Proteome of human HCT116 colon cancer cells, control and paladin-knockdown clones pooled (rows 1–321 of 4497)

HCT116 is a human colorectal carcinoma cell line widely used to study colon cancer growth and migration. Cells carrying a control shRNA or one of two shRNAs against PALD1 were lysed in deoxycholate buffer, and the total protein digest was analysed alongside a phosphopeptide enrichment. PALD1 encodes paladin, a protein with a phosphatase-like domain that has been linked to actin remodelling and cell migration. This page pools all of these conditions into one view of what the cells contain.

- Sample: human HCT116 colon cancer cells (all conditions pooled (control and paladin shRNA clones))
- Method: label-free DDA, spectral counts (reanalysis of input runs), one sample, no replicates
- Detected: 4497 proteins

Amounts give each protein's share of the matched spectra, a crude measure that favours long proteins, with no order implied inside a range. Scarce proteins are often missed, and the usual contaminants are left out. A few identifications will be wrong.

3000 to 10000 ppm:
ACTB; CLTC; DYNC1H1; EEF1A1; EEF2; ENO1; FASN; FLNA; GAPDH; HSP90AA1; HSP90AB1; HSP90B1; HSPA1A; HSPA5; HSPA8; HSPD1; MYH9; PKM; PLEC; PRKDC; TUBA1C; TUBB.

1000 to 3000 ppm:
AARS1; ACLY; ACTN1; ACTN4; AHNAK; AKAP12; ALDOA; ANXA1; ANXA2; ATIC; ATP5F1A; ATP5F1B; CAD.
CALR; CAND1; CCT2; CCT3; CCT4; CCT5; CCT6A; CCT7; CCT8; CFL1; CHD4; COPA; CSE1L.
DDB1; DDX21; DHX15; DHX9; EEF1G; EFTUD2; EIF3A; EIF4A1; EIF4G1; EPRS1; EZR; FKBP4; FLNB.
GANAB; GART; GCN1; H2BC21; H4C1; HNRNPA1; HNRNPA2B1; HNRNPH1; HNRNPK; HNRNPM; HNRNPU; HSPA4; HSPA9.
HYOU1; IARS1; ILF3; IPO5; IQGAP1; KIF5B; KPNB1; KRT18; KRT19; KRT8; LDHA; LDHB; LMNA.
LRPPRC; MCM4; MKI67; MYOF; NCL; NPM1; P4HB; PA2G4; PABPC1; PARP1; PDCD11; PDIA3; PDIA4.
PFN1; PGAM1; PGK1; PHB1; PPIA; PRDX1; PRPF8; PSMD2; RANBP2; SF3B1; SNRNP200; SPTAN1; SPTBN1.
STIP1; SYNCRIP; TCP1; TKT; TLN1; TPI1; TRIM28; TUBA1A; TUFM; UBA1; VCL; VCP; XPO1.
XRCC5; XRCC6; YWHAE.

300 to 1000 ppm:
ACAT1; ADAR; AHCY; ALDH18A1; ALDH7A1; ANXA5; ANXA6; AP2B1; ATP1A1; ATP2A2; C1QBP; CALM1; CALU; CANX; CAP1; CAPN2; CHORDC1; CKAP5; CKB; CLIC1; CLUH; COPB1; COPB2; COPG1; CPOX; CTNNA1.
CTNND1; DARS1; DBN1; DCTN1; DDX1; DDX39B; DDX3X; DDX42; DDX46; DDX5; DHX30; DNAJA1; DNM1L; DNMT1; DSP; ECPAS; EIF3B; EIF3C; EIF3E; EIF3L; EIF4A3; EIF5A; EIF5B; FSCN1; FUBP1; G3BP1.
G6PD; GARS1; GDI2; GEMIN5; GMPS; GPI; GSTP1; GTF2I; H2AC20; HADHA; HDLBP; HEATR1; HMGB1; HNRNPA3; HNRNPC; HNRNPL; HNRNPR; HSD17B4; HSPB1; HUWE1; IGF2R; ILF2; IMMT; IMPDH2; IPO4; IPO7.
JUP; KARS1; KHSRP; KPNA2; KTN1; LAP3; LARS1; LMNB1; LONP1; LTA4H; MAP4; MATR3; MCM2; MCM3; MCM5; MCM6; MCM7; MDH2; MSN; MTHFD1; MYBBP1A; MYH10; MYO1C; NASP; NAT10; NME1.
NOMO2; NONO; NOP56; NOP58; NPEPPS; NSUN2; NUMA1; NUP155; NUP160; NUP93; PAICS; PCBP1; PCNA; PDCD6IP; PFAS; PFKM; PFKP; PGD; PHB2; PLIN3; PPA1; PPP2R1A; PREP; PRMT1; PSMC2; PSMC4.
PSMC5; PSMD1; PSMD3; PTBP1; PUF60; PYGB; PYGL; QARS1; RACK1; RARS1; RPL3; RPL4; RPL5; RPL6; RPN1; RPN2; RPS2; RPS3; RPS3A; RPS4X; RPS5; RPSA; RRBP1; RRP12; RSL1D1; RTCB.
RUVBL1; RUVBL2; SERBP1; SERPINH1; SF3A1; SF3B2; SF3B3; SFPQ; SMARCA5; SND1; SRRM2; SRSF1; SSB; SUPT16H; TARS1; TFRC; TMPO; TOP1; TPR; TRAP1; TUBB4A; TXN; UBA6; UBR4; UGGT1; UPF1.
USO1; USP5; USP7; VARS; VDAC1; VPS35; WDR1; XPO5; YWHAQ; YWHAZ.

Actin, HSP90, elongation factors, glycolytic enzymes such as GAPDH, enolase and pyruvate kinase, and large cytoskeletal scaffolds such as plectin, filamins and non-muscle myosin-9 lead the list, as expected for a proliferating cultured line. The simple-epithelium keratins 8 and 19 fit the colonic epithelial origin of the cells. Fatty acid synthase and the proliferation marker Ki-67 also rank high, in line with rapidly dividing carcinoma cells. Values are each protein's share of all spectra, not absolute amounts.